Title: Saccharomyces cerevisiae Inner membrane assembly complex subunit 17 (INA17) [Q02888]

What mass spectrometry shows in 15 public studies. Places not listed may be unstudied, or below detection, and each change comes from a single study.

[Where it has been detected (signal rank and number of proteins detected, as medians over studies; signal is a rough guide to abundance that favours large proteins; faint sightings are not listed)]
* cultured cells  rank 2500 of 4000 (7 studies, 1800 to 3600)

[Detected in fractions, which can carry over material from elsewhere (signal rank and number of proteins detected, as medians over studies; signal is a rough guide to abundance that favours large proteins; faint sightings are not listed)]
* cultured cells, mitochondria  rank 760 of 3300 (2 studies, 560 to 970)

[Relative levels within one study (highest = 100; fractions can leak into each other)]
* fractions of cultured cells: 3,000 g pellet 100, 1,000 g pellet 86, 6,000 g pellet 35

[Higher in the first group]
* ethanol vs glucose as carbon source, wild type, in Saccharomyces cerevisiae cells: 2.2-fold (n=4)
* oleate vs glucose as carbon source, in whole cells of Saccharomyces cerevisiae strain BY4741: 1.8-fold (n=4)

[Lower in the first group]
* 2 h recovery vs YPE growth, wild type, in Saccharomyces cerevisiae cells: 1.5-fold (n=3)

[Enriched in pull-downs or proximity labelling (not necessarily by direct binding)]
* Mic60-PA pull-down vs untagged wild-type control, in Protein A affinity purifications from Saccharomyces cerevisiae mitochondria: quantified only in Mic60-PA (n=4)
* Psd1-His vs untagged wild type, in Psd1-His containing complexes from mitochondria of Saccharomyces cerevisiae: 1000-fold (n=4)